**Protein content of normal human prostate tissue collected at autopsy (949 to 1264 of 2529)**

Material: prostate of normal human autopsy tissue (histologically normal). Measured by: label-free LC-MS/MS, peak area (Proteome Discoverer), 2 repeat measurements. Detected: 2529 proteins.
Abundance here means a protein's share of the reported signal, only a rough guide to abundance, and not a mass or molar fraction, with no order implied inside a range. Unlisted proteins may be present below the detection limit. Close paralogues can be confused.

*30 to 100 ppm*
Palmitoyl-protein thioesterase ABHD10, mitochondrial (ABHD10); 3-ketoacyl-CoA thiolase, mitochondrial (ACAA2); Short/branched chain specific acyl-CoA dehydrogenase, mitochondrial (ACADSB); Acyl-coenzyme A thioesterase 1 (ACOT1); Acyl-coenzyme A thioesterase 13 (ACOT13); Low molecular weight phosphotyrosine protein phosphatase (ACP1); Beta-centractin (ACTR1B); Acylphosphatase-1 (ACYP1); Adipocyte enhancer-binding protein 1 (AEBP1); Anterior gradient protein 2 homolog (AGR2); Adenylate kinase isoenzyme 1 (AK1); Adenylate kinase 2, mitochondrial (AK2); THO complex subunit 4 (ALYREF); AP-1 complex subunit sigma-1A (AP1S1); AP-2 complex subunit mu (AP2M1).
Apolipoprotein D (APOD); Adenine phosphoribosyltransferase (APRT); Coatomer subunit delta (ARCN1); ADP-ribosylation factor 6 (ARF6); ADP-ribosylation factor-like protein 3 (ARL3); Actin-related protein 2/3 complex subunit 1B (ARPC1B); ATP synthase F(0) complex subunit g, mitochondrial (ATP5MG); ATP synthase peripheral stalk subunit b, mitochondrial (ATP5PB); ATP synthase peripheral stalk subunit d, mitochondrial (ATP5PD); V-type proton ATPase subunit H (ATP6V1H); Apoptosis regulator BAX (BAX); Branched-chain-amino-acid aminotransferase, mitochondrial (BCAT2); 2-oxoisovalerate dehydrogenase subunit beta, mitochondrial (BCKDHB); D-beta-hydroxybutyrate dehydrogenase, mitochondrial (BDH1); Ester hydrolase C11orf54 (C11orf54).
Complement C5 (C5); Complement component C8 alpha chain (C8A); Macrophage-capping protein (CAPG); CCN family member 3 (CCN3); T-complex protein 1 subunit epsilon (CCT5); T-complex protein 1 subunit zeta-2 (CCT6B); T-complex protein 1 subunit eta (CCT7); Monocyte differentiation antigen CD14 (CD14); Cilia- and flagella-associated protein 251 (CFAP251); Complement factor H-related protein 1 (CFHR1); Charged multivesicular body protein 5 (CHMP5); CDGSH iron-sulfur domain-containing protein 1 (CISD1); UMP-CMP kinase (CMPK1); CCHC-type zinc finger nucleic acid binding protein (CNBP); Cochlin (COCH).
Collagen alpha-1(I) chain (COL1A1); Coatomer subunit epsilon (COPE); Coatomer subunit gamma-1 (COPG1); COP9 signalosome complex subunit 4 (COPS4); COP9 signalosome complex subunit 6 (COPS6); Coronin-1B (CORO1B); Cytochrome c oxidase subunit 5A, mitochondrial (COX5A); Copine-1 (CPNE1); Copine-2 (CPNE2); Copine-5 (CPNE5); Copine-6 (CPNE6); Copine-7 (CPNE7); Copine-8 (CPNE8); Copine-9 (CPNE9); Carnitine O-palmitoyltransferase 2, mitochondrial (CPT2).
Cellular retinoic acid-binding protein 2 (CRABP2); Cysteine-rich protein 2 (CRIP2); Lambda-crystallin homolog (CRYL1); Casein kinase II subunit alpha (CSNK2A1); Casein kinase II subunit alpha' (CSNK2A2); Cathepsin Z (CTSZ); CYFIP-related Rac1 interactor B (CYRIB); m7GpppX diphosphatase (DCPS); ATP-dependent RNA helicase DDX1 (DDX1); ATP-dependent RNA helicase DDX39A (DDX39A); Spliceosome RNA helicase DDX39B (DDX39B); ATP-dependent RNA helicase A (DHX9); Dihydrolipoyllysine-residue succinyltransferase component of 2-oxoglutarate dehydrogenase complex, mitochondrial (DLST); DnaJ homolog subfamily B member 1 (DNAJB1); Dynamin-1 (DNM1).
5-hydroxymethyl-dUMP N-hydrolase (DNPH1); Protein dpy-30 homolog (DPY30); Protein Dr1 (DR1); Desmocollin-2 (DSC2); Desmoglein-2 (DSG2); Desmoplakin (DSP); Dynein light chain 2, cytoplasmic (DYNLL2); Enoyl-CoA delta isomerase 2 (ECI2); Eukaryotic translation initiation factor 2 subunit 1 (EIF2S1); Eukaryotic translation initiation factor 3 subunit C (EIF3C); Eukaryotic translation initiation factor 3 subunit G (EIF3G); Eukaryotic translation initiation factor 3 subunit I (EIF3I); Eukaryotic translation initiation factor 3 subunit K (EIF3K); Eukaryotic translation initiation factor 4B (EIF4B); Eukaryotic translation initiation factor 4E (EIF4E).
ELAV-like protein 1 (ELAVL1); Enolase-phosphatase E1 (ENOPH1); Mitochondrial enolase superfamily member 1 (ENOSF1); Bifunctional glutamate/proline--tRNA ligase (EPRS1); Enhancer of rudimentary homolog (ERH); Erlin-1 (ERLIN1); Erlin-2 (ERLIN2); Eukaryotic peptide chain release factor subunit 1 (ETF1); Coagulation factor XIII A chain (F13A1); Protein NOXP20 (FAM114A1); Farnesyl pyrophosphate synthase (FDPS); Peptidyl-prolyl cis-trans isomerase FKBP3 (FKBP3); Flotillin-2 (FLOT2); Fibromodulin (FMOD); Far upstream element-binding protein 1 (FUBP1).
Ras GTPase-activating protein-binding protein 1 (G3BP1); N-acetylgalactosamine-6-sulfatase (GALNS); Beta-galactosidase (GLB1); Golgi-associated plant pathogenesis-related protein 1 (GLIPR2); Ganglioside GM2 activator (GM2A); GDP-mannose 4,6 dehydratase (GMDS); Mannose-1-phosphate guanylyltransferase regulatory subunit alpha (GMPPA); Glypican-6 (GPC6); Glutathione peroxidase 1 (GPX1); Maleylacetoacetate isomerase (GSTZ1); 3-hydroxyanthranilate 3,4-dioxygenase (HAAO); Hydroxyacylglutathione hydrolase, mitochondrial (HAGH); Haloacid dehalogenase-like hydrolase domain-containing protein 2 (HDHD2); Vigilin (HDLBP); Adenosine 5'-monophosphoramidase HINT2 (HINT2).
Hexokinase-2 (HK2); HLA class I histocompatibility antigen, alpha chain E (HLA-E); Hypoxanthine-guanine phosphoribosyltransferase (HPRT1); 3-hydroxyacyl-CoA dehydrogenase type-2 (HSD17B10); Hypoxia up-regulated protein 1 (HYOU1); Isocitrate dehydrogenase [NAD] subunit alpha, mitochondrial (IDH3A); Intraflagellar transport protein 27 homolog (IFT27); Cation-independent mannose-6-phosphate receptor (IGF2R); Immunoglobulin heavy variable 1-18 (IGHV1-18); Immunoglobulin heavy variable 1-2 (IGHV1-2); Immunoglobulin heavy variable 3-7 (IGHV3-7); MICOS complex subunit MIC60 (IMMT); Inositol monophosphatase 1 (IMPA1); Importin-5 (IPO5); Inositol-3-phosphate synthase 1 (ISYNA1).
Integrin alpha-5 (ITGA5); Inter-alpha-trypsin inhibitor heavy chain H4 (ITIH4); Isovaleryl-CoA dehydrogenase, mitochondrial (IVD); Junction plakoglobin (JUP); BTB/POZ domain-containing protein KCTD12 (KCTD12); KH domain-containing, RNA-binding, signal transduction-associated protein 1 (KHDRBS1); Kinesin-like protein KIF15 (KIF15); Kinesin heavy chain isoform 5A (KIF5A); Kinesin-1 heavy chain (KIF5B); Kinesin heavy chain isoform 5C (KIF5C); Keratin, type I cytoskeletal 13 (KRT13); Keratin, type I cuticular Ha4 (KRT34); Keratin, type II cytoskeletal 73 (KRT73); Endoribonuclease LACTB2 (LACTB2); Laminin subunit alpha-4 (LAMA4).
Laminin subunit beta-1 (LAMB1); Laminin subunit beta-2 (LAMB2); Lysosome-associated membrane glycoprotein 1 (LAMP1); LIM and senescent cell antigen-like-containing domain protein 1 (LIMS1); Protein ERGIC-53 (LMAN1); Lamin-B1 (LMNB1); Leiomodin-1 (LMOD1); U6 snRNA-associated Sm-like protein LSm8 (LSM8); Cation-dependent mannose-6-phosphate receptor (M6PR); Core histone macro-H2A.2 (MACROH2A2); Lysosomal alpha-mannosidase (MAN2B1); S-adenosylmethionine synthase isoform type-1 (MAT1A); S-adenosylmethionine synthase isoform type-2 (MAT2A); Matrilin-2 (MATN2); Matrin-3 (MATR3).
Cell surface glycoprotein MUC18 (MCAM); 3-mercaptopyruvate sulfurtransferase (MPST); Methionine-R-sulfoxide reductase B3 (MSRB3); Metallothionein-1F (MT1F); Myopalladin (MYPN); Alpha-N-acetylgalactosaminidase (NAGA); N-acetyl-D-glucosamine kinase (NAGK); Nicotinamide phosphoribosyltransferase (NAMPT); Nucleosome assembly protein 1-like 4 (NAP1L4); Nicotinate phosphoribosyltransferase (NAPRT); ATP-dependent (S)-NAD(P)H-hydrate dehydratase (NAXD); Nicastrin (NCSTN); NADH dehydrogenase [ubiquinone] 1 alpha subcomplex subunit 5 (NDUFA5); NHL repeat-containing protein 2 (NHLRC2); Nidogen-1 (NID1).
Protein NipSnap homolog 1 (NIPSNAP1); NAD(P) transhydrogenase, mitochondrial (NNT); NAD(P)H dehydrogenase [quinone] 1 (NQO1); NSFL1 cofactor p47 (NSFL1C); Nuclear ubiquitous casein and cyclin-dependent kinase substrate 1 (NUCKS1); Nuclear mitotic apparatus protein 1 (NUMA1); 2-oxoglutarate dehydrogenase-like, mitochondrial (OGDHL); Mimecan (OGN); Olfactomedin-like protein 1 (OLFML1); Olfactomedin-like protein 3 (OLFML3); Polyadenylate-binding protein 1-like 2 (PABPC1L2A); Platelet-activating factor acetylhydrolase IB subunit beta (PAFAH1B1); Polyadenylate-binding protein-interacting protein 1 (PAIP1); Serine/threonine-protein kinase PAK 2 (PAK2); Palladin (PALLD).
Beta-parvin (PARVB); Prenylcysteine oxidase 1 (PCYOX1); Programmed cell death protein 5 (PDCD5); Programmed cell death protein 6 (PDCD6); Pyruvate dehydrogenase E1 component subunit beta, mitochondrial (PDHB); PDZ and LIM domain protein 1 (PDLIM1); Xaa-Pro dipeptidase (PEPD); Prefoldin subunit 2 (PFDN2); ATP-dependent 6-phosphofructokinase, muscle type (PFKM); Phosphoacetylglucosamine mutase (PGM3); Peptidase inhibitor 15 (PI15); Phosphatidylinositol transfer protein beta isoform (PITPNB); Plakophilin-1 (PKP1); Pyridoxine-5'-phosphate oxidase (PNPO); Serum paraoxonase/arylesterase 1 (PON1).
Protein phosphatase 1 regulatory subunit 12A (PPP1R12A); Serine/threonine-protein phosphatase 2A 65 kDa regulatory subunit A beta isoform (PPP2R1B); Protein phosphatase 3 catalytic subunit alpha (PPP3CA); Serine/threonine-protein phosphatase 2B catalytic subunit beta isoform (PPP3CB); Prolyl endopeptidase (PREP); cAMP-dependent protein kinase type II-beta regulatory subunit (PRKAR2B); Protein PRRC1 (PRRC1); Serine protease 1 (PRSS1); Trypsin-3 (PRSS3); Proteasome subunit beta type-1 (PSMB1); 26S proteasome regulatory subunit 10B (PSMC6); 26S proteasome non-ATPase regulatory subunit 11 (PSMD11); 26S proteasome non-ATPase regulatory subunit 2 (PSMD2); 26S proteasome non-ATPase regulatory subunit 9 (PSMD9); Prostaglandin-H2 D-isomerase (PTGDS).
Glutaminyl-peptide cyclotransferase (QPCT); Ras-related protein Rab-18 (RAB18); Ras-related protein Rab-21 (RAB21); Ras-related protein Rab-6B (RAB6B); RNA-binding protein 39 (RBM39); Retinol-binding protein 4 (RBP4); RNA-binding protein with multiple splicing (RBPMS); E3 ubiquitin-protein ligase RBX1 (RBX1); Regucalcin (RGN); RNA-binding protein RO60 (RO60); Rho-associated protein kinase 2 (ROCK2); Large ribosomal subunit protein eL14 (RPL14); Large ribosomal subunit protein uL22 (RPL17); Large ribosomal subunit protein eL20 (RPL18A); Large ribosomal subunit protein uL14 (RPL23).
Large ribosomal subunit protein uL23 (RPL23A); Large ribosomal subunit protein eL24 (RPL24); Large ribosomal subunit protein eL34 (RPL34); Large ribosomal subunit protein eL38 (RPL38); Large ribosomal subunit protein uL6 (RPL9); Small ribosomal subunit protein uS11 (RPS14); Small ribosomal subunit protein uS13 (RPS18); Small ribosomal subunit protein eS25 (RPS25); Small ribosomal subunit protein eS26 (RPS26); RNA-splicing ligase RtcB homolog (RTCB); Sorting and assembly machinery component 50 homolog (SAMM50); Specifically androgen-regulated gene protein (SARG); Sterol carrier protein 2 (SCP2); Succinate dehydrogenase [ubiquinone] iron-sulfur subunit, mitochondrial (SDHB); Protein SEC13 homolog (SEC13).
Protein transport protein Sec31A (SEC31A); Antithrombin-III (SERPINC1); Heparin cofactor 2 (SERPIND1); Splicing factor 1 (SF1); Sideroflexin-1 (SFXN1); Small glutamine-rich tetratricopeptide repeat-containing protein alpha (SGTA); Sialate O-acetylesterase (SIAE); Solute carrier family 22 member 3 (SLC22A3); Mitochondrial adenyl nucleotide antiporter SLC25A24 (SLC25A24); Spermine synthase (SMS); Staphylococcal nuclease domain-containing protein 1 (SND1); U2 small nuclear ribonucleoprotein A' (SNRPA1); Beta-2-syntrophin (SNTB2); Sorting nexin-2 (SNX2); Superoxide dismutase [Mn], mitochondrial (SOD2).
Sorbin and SH3 domain-containing protein 2 (SORBS2); Spondin-1 (SPON1); Signal recognition particle subunit SRP68 (SRP68); Serine/arginine repetitive matrix protein 1 (SRRM1); Signal transducer and activator of transcription 3 (STAT3); Metalloreductase STEAP4 (STEAP4); Stomatin (STOM); Stomatin-like protein 2, mitochondrial (STOML2); Serine-threonine kinase receptor-associated protein (STRAP); Syntaxin-7 (STX7); Activated RNA polymerase II transcriptional coactivator p15 (SUB1); SURP and G-patch domain-containing protein 2 (SUGP2); Synaptogyrin-2 (SYNGR2); Synemin (SYNM); Threonine--tRNA ligase 1, cytoplasmic (TARS1).
Transcription elongation factor A protein-like 5 (TCEAL5); Transcription elongation factor A protein-like 6 (TCEAL6); THUMP domain-containing protein 1 (THUMPD1); Triokinase/FMN cyclase (TKFC); Transmembrane 9 superfamily member 4 (TM9SF4); Transmembrane emp24 domain-containing protein 10 (TMED10); Transmembrane emp24 domain-containing protein 7 (TMED7); Transmembrane protein 43 (TMEM43); Transmembrane protease serine 13 (TMPRSS13); Thymosin beta-10 (TMSB10); Tripeptidyl-peptidase 1 (TPP1); Tetraspanin-15 (TSPAN15); Tetraspanin-6 (TSPAN6); Thioredoxin-like protein 1 (TXNL1); NEDD8-activating enzyme E1 catalytic subunit (UBA3).
SUMO-conjugating enzyme UBC9 (UBE2I); Ubiquitin-conjugating enzyme E2 variant 1 (UBE2V1); Ubiquitin-conjugating enzyme E2 variant 2 (UBE2V2); UDP-glucose:glycoprotein glucosyltransferase 1 (UGGT1); Regulator of nonsense transcripts 1 (UPF1); Cytochrome b-c1 complex subunit Rieske, mitochondrial (UQCRFS1); Putative cytochrome b-c1 complex subunit Rieske-like protein 1 (UQCRFS1P1); Vesicle-associated membrane protein 8 (VAMP8); Vesicle-associated membrane protein-associated protein A (VAPA); Vasodilator-stimulated phosphoprotein (VASP); Vacuolar protein sorting-associated protein 26A (VPS26A); Vacuolar protein sorting-associated protein 35 (VPS35); Y-box-binding protein 1 (YBX1); Zinc finger protein 503 (ZNF503); Zinc finger protein 658 (ZNF658).
Zyxin (ZYX).